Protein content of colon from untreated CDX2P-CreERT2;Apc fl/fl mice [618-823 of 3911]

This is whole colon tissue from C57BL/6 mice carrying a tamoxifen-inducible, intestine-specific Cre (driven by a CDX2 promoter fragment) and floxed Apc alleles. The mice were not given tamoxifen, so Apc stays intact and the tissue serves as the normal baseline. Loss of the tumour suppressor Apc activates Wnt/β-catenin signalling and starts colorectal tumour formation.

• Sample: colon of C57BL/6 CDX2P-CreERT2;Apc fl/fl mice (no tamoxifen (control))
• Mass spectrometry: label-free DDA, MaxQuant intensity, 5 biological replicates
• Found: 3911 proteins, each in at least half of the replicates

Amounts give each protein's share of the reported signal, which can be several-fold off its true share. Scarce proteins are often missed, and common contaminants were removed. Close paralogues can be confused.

• Rnpep Aminopeptidase B | 0.022%
• Anxa7 Annexin A7 | 0.022%
• Ptges3 Prostaglandin E synthase 3 | 0.022%
• Ndufa10 NADH dehydrogenase [ubiquinone] 1 alpha subcomplex subunit 10, mitochondrial | 0.022%
• Pygm Glycogen phosphorylase, muscle form | 0.022%
• Atp5mg ATP synthase F(0) complex subunit g, mitochondrial | 0.022%
• Ola1 Obg-like ATPase 1 | 0.022%
• Puf60 Poly(U)-binding-splicing factor PUF60 | 0.022%
• Zg16 Zymogen granule membrane protein 16 | 0.022%
• Tes Testin | 0.022%
• Rtcb RNA-splicing ligase RtcB homolog | 0.022%
• Slc25a24 Mitochondrial adenyl nucleotide antiporter SLC25A24 | 0.022%
• Lgals9 Galectin-9 | 0.021%
• Naca Nascent polypeptide-associated complex subunit alpha, muscle-specific form | 0.021%
• Tpd52 Tumor protein D52 | 0.021%
• Qars1 Glutamine--tRNA ligase | 0.021%
• H2-K1 H-2 class I histocompatibility antigen, K-B alpha chain | 0.021%
• Fbp2 Fructose-1,6-bisphosphatase isozyme 2 | 0.021%
• Eif4g1 Eukaryotic translation initiation factor 4 gamma 1 | 0.021%
• Sars1 Serine--tRNA ligase, cytoplasmic | 0.021%
• Arpc3 Actin-related protein 2/3 complex subunit 3 | 0.021%
• Psmb8 Proteasome subunit beta type-8 | 0.021%
• Hsd17b4 Peroxisomal multifunctional enzyme type 2 | 0.021%
• Set Protein SET | 0.021%
• Pigr Polymeric immunoglobulin receptor | 0.021%
• Ociad2 OCIA domain-containing protein 2 | 0.021%
• Capn2 Calpain-2 catalytic subunit | 0.021%
• Scp2 Sterol carrier protein 2 | 0.021%
• Mapk1 Mitogen-activated protein kinase 1 | 0.02%
• Psma3 Proteasome subunit alpha type-3 | 0.02%
• Hsd17b12 Very-long-chain 3-oxoacyl-CoA reductase | 0.02%
• Blvrb Flavin reductase (NADPH) | 0.02%
• Tardbp TAR DNA-binding protein 43 | 0.02%
• Elavl1 ELAV-like protein 1 | 0.02%
• Nherf1 Na(+)/H(+) exchange regulatory cofactor NHE-RF1 | 0.02%
• Cpt2 Carnitine O-palmitoyltransferase 2, mitochondrial | 0.02%
• Eif3l Eukaryotic translation initiation factor 3 subunit L | 0.02%
• Eif2s1 Eukaryotic translation initiation factor 2 subunit 1 | 0.02%
• Ranbp1 Ran-specific GTPase-activating protein | 0.02%
• St13 Hsc70-interacting protein | 0.02%
• Sorbs1 Sorbin and SH3 domain-containing protein 1 | 0.02%
• Khsrp Far upstream element-binding protein 2 | 0.02%
• Xpo1 Exportin-1 | 0.02%
• Pdhb Pyruvate dehydrogenase E1 component subunit beta, mitochondrial | 0.02%
• Usp5 Ubiquitin carboxyl-terminal hydrolase 5 | 0.02%
• Muc13 Mucin-13 | 0.02%
• Rac1/Rac3 Ras-related C3 botulinum toxin substrate 1 | 0.02%
• Abcd3 ATP-binding cassette sub-family D member 3 | 0.02%
• Prkcsh Glucosidase 2 subunit beta | 0.02%
• Dlst Dihydrolipoyllysine-residue succinyltransferase component of 2-oxoglutarate dehydrogenase complex, mitochondrial | 0.02%
• FAM120A Constitutive coactivator of PPAR-gamma-like protein 1 | 0.02%
• Rps15 Small ribosomal subunit protein uS19 | 0.019%
• Rpl22 Large ribosomal subunit protein eL22 | 0.019%
• Cndp2 Cytosolic non-specific dipeptidase | 0.019%
• Mat2a S-adenosylmethionine synthase isoform type-2 | 0.019%
• Trim28 Transcription intermediary factor 1-beta | 0.019%
• Mapk3 Mitogen-activated protein kinase 3 | 0.019%
• Erp44 Endoplasmic reticulum resident protein 44 | 0.019%
• Dpysl3 Dihydropyrimidinase-related protein 3 | 0.019%
• Uqcrq Cytochrome b-c1 complex subunit 8 | 0.019%
• Mybbp1a Myb-binding protein 1A | 0.019%
• Hsd17b11 Estradiol 17-beta-dehydrogenase 11 | 0.019%
• Xdh Xanthine dehydrogenase/oxidase | 0.019%
• Nampt Nicotinamide phosphoribosyltransferase | 0.019%
• Cpt1a Carnitine O-palmitoyltransferase 1, liver isoform | 0.019%
• Akr1b8 Aldose reductase-related protein 2 | 0.019%
• Ap2a2 AP-2 complex subunit alpha-2 | 0.019%
• Myl12b Myosin regulatory light chain 12B | 0.019%
• Ehd1 EH domain-containing protein 1 | 0.019%
• Etfdh Electron transfer flavoprotein-ubiquinone oxidoreductase, mitochondrial | 0.019%
• Ctsd Cathepsin D | 0.019%
• Srsf2 Serine/arginine-rich splicing factor 2 | 0.019%
• Dcn Decorin | 0.019%
• Fkbp1a Peptidyl-prolyl cis-trans isomerase FKBP1A | 0.019%
• Sult1b1 Sulfotransferase 1B1 | 0.019%
• Pmm2 Phosphomannomutase 2 | 0.019%
• Aspn Asporin | 0.019%
• Snrnp200 U5 small nuclear ribonucleoprotein 200 kDa helicase | 0.019%
• Fus RNA-binding protein FUS | 0.019%
• Psmc2 26S proteasome regulatory subunit 7 | 0.019%
• Vwa5a von Willebrand factor A domain-containing protein 5A | 0.019%
• Anxa3 Annexin A3 | 0.019%
• Psmd13 26S proteasome non-ATPase regulatory subunit 13 | 0.019%
• Rbm3 RNA-binding protein 3 | 0.019%
• Eif4h Eukaryotic translation initiation factor 4H | 0.018%
• Eif2s2 Eukaryotic translation initiation factor 2 subunit 2 | 0.018%
• Idh3g Isocitrate dehydrogenase [NAD] subunit gamma 1, mitochondrial | 0.018%
• Trap1 Heat shock protein 75 kDa, mitochondrial | 0.018%
• Ttn Titin | 0.018%
• G3bp1 Ras GTPase-activating protein-binding protein 1 | 0.018%
• Sf3b1 Splicing factor 3B subunit 1 | 0.018%
• H2-Aa H-2 class II histocompatibility antigen, A-B alpha chain | 0.018%
• Ldhb L-lactate dehydrogenase B chain | 0.018%
• Arf4 ADP-ribosylation factor 4 | 0.018%
• Actr1a Alpha-centractin | 0.018%
• Ces1 Liver carboxylesterase 1 | 0.018%
• Hnrnpa0 Heterogeneous nuclear ribonucleoprotein A0 | 0.018%
• Dnm1l Dynamin-1-like protein | 0.018%
• Uqcr10 Cytochrome b-c1 complex subunit 9 | 0.018%
• Mlec Malectin | 0.018%
• Ndufa8 NADH dehydrogenase [ubiquinone] 1 alpha subcomplex subunit 8 | 0.018%
• Gpx1 Glutathione peroxidase 1 | 0.018%
• Cast Calpastatin | 0.018%
• Eif3c Eukaryotic translation initiation factor 3 subunit C | 0.018%
• Gclc Glutamate--cysteine ligase catalytic subunit | 0.018%
• Arpc5 Actin-related protein 2/3 complex subunit 5 | 0.018%
• Pgm2 Phosphopentomutase | 0.018%
• Rps21 Small ribosomal subunit protein eS21 | 0.018%
• Rpl32 Large ribosomal subunit protein eL32 | 0.018%
• Slc25a11 Mitochondrial 2-oxoglutarate/malate carrier protein | 0.018%
• Dctn2 Dynactin subunit 2 | 0.018%
• Por NADPH--cytochrome P450 reductase | 0.018%
• Prpf19 Pre-mRNA-processing factor 19 | 0.018%
• Ctsz Cathepsin Z | 0.018%
• Ube2v1 Ubiquitin-conjugating enzyme E2 variant 1 | 0.018%
• Map4 Microtubule-associated protein 4 | 0.017%
• Pc Pyruvate carboxylase, mitochondrial | 0.017%
• Gnb2 Guanine nucleotide-binding protein G(I)/G(S)/G(T) subunit beta-2 | 0.017%
• Eci1 Enoyl-CoA delta isomerase 1, mitochondrial | 0.017%
• Cnbp CCHC-type zinc finger nucleic acid binding protein | 0.017%
• Mapre1 Microtubule-associated protein RP/EB family member 1 | 0.017%
• Bcap31 B-cell receptor-associated protein 31 | 0.017%
• Ddb1 DNA damage-binding protein 1 | 0.017%
• Efhd2 EF-hand domain-containing protein D2 | 0.017%
• Vasp Vasodilator-stimulated phosphoprotein | 0.017%
• Sf3b3 Splicing factor 3B subunit 3 | 0.017%
• Pdlim5 PDZ and LIM domain protein 5 | 0.017%
• Psmb10 Proteasome subunit beta type-10 | 0.017%
• Lmod1 Leiomodin-1 | 0.017%
• Slc12a2 Solute carrier family 12 member 2 | 0.017%
• Upp1 Uridine phosphorylase 1 | 0.017%
• Atp5f1e ATP synthase F(1) complex subunit epsilon, mitochondrial | 0.017%
• Capn1 Calpain-1 catalytic subunit | 0.017%
• H2ax Histone H2AX | 0.017%
• Plin3 Perilipin-3 | 0.017%
• Ap1b1 AP-1 complex subunit beta-1 | 0.017%
• Ahsg Alpha-2-HS-glycoprotein | 0.017%
• Prelp Prolargin | 0.017%
• Twf1 Twinfilin-1 | 0.017%
• Psmb4 Proteasome subunit beta type-4 | 0.017%
• Ipo5 Importin-5 | 0.017%
• Pafah1b3 Platelet-activating factor acetylhydrolase IB subunit alpha1 | 0.017%
• Psmc3 26S proteasome regulatory subunit 6A | 0.016%
• Gfus GDP-L-fucose synthase | 0.016%
• Dhx15 ATP-dependent RNA helicase DHX15 | 0.016%
• Dctn1 Dynactin subunit 1 | 0.016%
• Nono Non-POU domain-containing octamer-binding protein | 0.016%
• Psmd3 26S proteasome non-ATPase regulatory subunit 3 | 0.016%
• Tecr Very-long-chain enoyl-CoA reductase | 0.016%
• Ssb Lupus La protein homolog | 0.016%
• Map2k1 Dual specificity mitogen-activated protein kinase kinase 1 | 0.016%
• Cmas N-acylneuraminate cytidylyltransferase | 0.016%
• Cbr3 Carbonyl reductase [NADPH] 3 | 0.016%
• Slc16a1 Monocarboxylate transporter 1 | 0.016%
• Capns1 Calpain small subunit 1 | 0.016%
• Tars1 Threonine--tRNA ligase 1, cytoplasmic | 0.016%
• Esyt1 Extended synaptotagmin-1 | 0.016%
• Sacm1l Phosphatidylinositol-3-phosphatase SAC1 | 0.016%
• Ddt D-dopachrome decarboxylase | 0.016%
• Pitpna Phosphatidylinositol transfer protein alpha isoform | 0.016%
• Gna11 Guanine nucleotide-binding protein subunit alpha-11 | 0.016%
• Pcna Proliferating cell nuclear antigen | 0.016%
• Rbbp4 Histone-binding protein RBBP4 | 0.016%
• Tmed9 Transmembrane emp24 domain-containing protein 9 | 0.016%
• Lmnb2 Lamin-B2 | 0.016%
• Matr3 Matrin-3 | 0.016%
• Ppa2 Inorganic pyrophosphatase 2, mitochondrial | 0.016%
• Psmc4 26S proteasome regulatory subunit 6B | 0.016%
• Lman2 Vesicular integral-membrane protein VIP36 | 0.016%
• Tfrc Transferrin receptor protein 1 | 0.016%
• Mcu Calcium uniporter protein, mitochondrial | 0.016%
• Ndufs3 NADH dehydrogenase [ubiquinone] iron-sulfur protein 3, mitochondrial | 0.016%
• Gpd2 Glycerol-3-phosphate dehydrogenase, mitochondrial | 0.016%
• Rps27 Small ribosomal subunit protein eS27 | 0.015%
• Hdgf Hepatoma-derived growth factor | 0.015%
• Rps24 Small ribosomal subunit protein eS24 | 0.015%
• Rras Ras-related protein R-Ras | 0.015%
• Ogn Mimecan | 0.015%
• Alyref THO complex subunit 4 | 0.015%
• Aars1 Alanine--tRNA ligase, cytoplasmic | 0.015%
• Slc25a10 Mitochondrial dicarboxylate carrier | 0.015%
• Cyb5a Cytochrome b5 | 0.015%
• Tgtp1/Tgtp2 T-cell-specific guanine nucleotide triphosphate-binding protein 1 | 0.015%
• Psmb2 Proteasome subunit beta type-2 | 0.015%
• Rab5a Ras-related protein Rab-5A | 0.015%
• Psmd7 26S proteasome non-ATPase regulatory subunit 7 | 0.015%
• Aldob Fructose-bisphosphate aldolase B | 0.015%
• Pcca Propionyl-CoA carboxylase alpha chain, mitochondrial | 0.015%
• Tapbp Tapasin | 0.015%
• Gvin1 Interferon-induced very large GTPase 1 | 0.015%
• Ctss Cathepsin S | 0.015%
• Psmc5 26S proteasome regulatory subunit 8 | 0.015%
• Pcbp2 Poly(rC)-binding protein 2 | 0.015%
• Erlin2 Erlin-2 | 0.015%
• Rab10 Ras-related protein Rab-10 | 0.015%
• Etf1 Eukaryotic peptide chain release factor subunit 1 | 0.015%
• Sdhc Succinate dehydrogenase cytochrome b560 subunit, mitochondrial | 0.015%
• Mtarc2 Mitochondrial amidoxime reducing component 2 | 0.015%
• Rbmxl1 RNA binding motif protein, X-linked-like-1 | 0.015%
• Abhd14b Putative protein-lysine deacylase ABHD14B | 0.015%
• Myo1b Unconventional myosin-Ib | 0.015%
• Snx2 Sorting nexin-2 | 0.015%
• Glod4 Glyoxalase domain-containing protein 4 | 0.015%
• Cd2ap CD2-associated protein | 0.015%
• Col6a2 Collagen alpha-2(VI) chain | 0.015%
• Ssr4 Translocon-associated protein subunit delta | 0.015%